## Cricetulus griseus Protein phosphatase 1 regulatory subunit (I79_016312)

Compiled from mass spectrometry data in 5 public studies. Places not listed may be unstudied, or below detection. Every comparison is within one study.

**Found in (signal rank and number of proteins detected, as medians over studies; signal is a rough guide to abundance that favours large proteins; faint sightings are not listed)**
  CHO-K1 cells	#550 of 4400 (3 studies, 300 to 840)
  CHO-K1GS cells	#930 of 4700 (1 study)

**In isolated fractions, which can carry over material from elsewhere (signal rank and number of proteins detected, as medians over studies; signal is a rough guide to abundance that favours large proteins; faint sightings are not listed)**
  CHO cells, subcellular fractions pooled	#870 of 4600 (1 study)

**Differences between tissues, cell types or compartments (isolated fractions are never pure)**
  Cricetulus griseus CHO-K1 cells; small extracellular vesicles vs soluble host cell protein, late death phase: quantified only in HCP late death (n=2)